ISPE, 4-diphosphocytidyl-2-C-methyl-D-erythritol kinase, chloroplastic, Oryza sativa

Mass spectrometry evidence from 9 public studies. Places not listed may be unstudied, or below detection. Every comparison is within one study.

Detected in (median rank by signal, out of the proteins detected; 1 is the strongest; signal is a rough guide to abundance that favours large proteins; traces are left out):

- leaf | no. 1200 of 6200 (7 studies, 380 to 2200)
- leaf (Oryza sativa with Magnaporthe oryzae) | no. 780 of 2300 (1 study)
- seedling | no. 1200 of 4200 (1 study)
- shoot | no. 2000 of 4300 (1 study)
- shoot (Oryza sativa with Rhizoctonia solani) | no. 2000 of 4300 (1 study)

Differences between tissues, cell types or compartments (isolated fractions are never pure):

- seed vs leaf [Oryza sativa]: 5.1× lower (n=3)